Title: Rattus norvegicus Rbfox2 (RNA binding protein fox-1 homolog 2) [A1A5R1]

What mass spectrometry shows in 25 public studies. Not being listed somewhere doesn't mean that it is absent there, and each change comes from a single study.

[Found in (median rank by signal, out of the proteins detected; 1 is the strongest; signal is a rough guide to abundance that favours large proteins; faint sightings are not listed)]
  nucleus accumbens: #1200 of 5900 (2 studies, 1100 to 1300)
  INS-1E cells: #1700 of 10000 (1 study)
  cerebellum molecular layer: #1500 of 5100 (1 study)
  atrial cardiomyocytes: #1600 of 4400 (1 study)
  medial prefrontal cortex: #1800 of 4500 (1 study)
  heart primordium: #2400 of 7200 (1 study)
  primitive heart tube: #2600 of 7100 (1 study)
  cerebellar white matter: #2200 of 4900 (1 study)
  hippocampus: #2200 of 4400 (3 studies, 2000 to 3500)
  INS-1 cells: #2300 of 5000 (1 study)
  spinal cord: #2800 of 6000 (2 studies, 1300 to 4200)
  bone marrow mesenchymal stromal cells: #3100 of 7300 (1 study)
  lateral septum: #2200 of 3800 (1 study)
  brain: #2000 of 2800 (1 study)
  astrocytes: #2200 of 3700 (1 study)
  PC12 cells: #2500 of 3900 (1 study)
  cortical neurons: #2700 of 4700 (1 study)
  cardiomyocytes: #2800 of 4700 (2 studies, 2400 to 3100)
  heart: #3000 of 5300 (2 studies, 2800 to 3100)
  frontal cortex: #3100 of 4800 (1 study)
  left ventricle: #3400 of 5400 (1 study)
  right atrium: #3500 of 5700 (1 study)
  left atrium: #3600 of 5600 (1 study)
  right ventricle: #3500 of 5300 (1 study)
  cultured neuronal cells: #3900 of 6300 (1 study)
  glomerulus: #3900 of 6200 (1 study)
  kidney tubules: #3900 of 5900 (1 study)

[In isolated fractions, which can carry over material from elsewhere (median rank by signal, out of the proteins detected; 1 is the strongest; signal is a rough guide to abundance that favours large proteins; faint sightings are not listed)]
  INS-1E cells, nucleus: #380 of 9300 (1 study)
  INS-1E cells, membranes: #1600 of 9300 (1 study)

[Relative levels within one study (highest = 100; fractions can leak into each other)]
  fractions of INS-1E cells: nucleus 100, whole 10, membranes 10, cytoplasm 1

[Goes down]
  spinal cord of adult Sprague-Dawley rats | cryoapplication spinal cord injury site vs intact (15 h) | 2.1x (n=2)

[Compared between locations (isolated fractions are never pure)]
  Rattus norvegicus INS-1E cells | cytoplasm vs total lysate | 9.7x lower (n=3)
  Rattus norvegicus INS-1E cells | nucleus vs total lysate | 9x higher (n=3)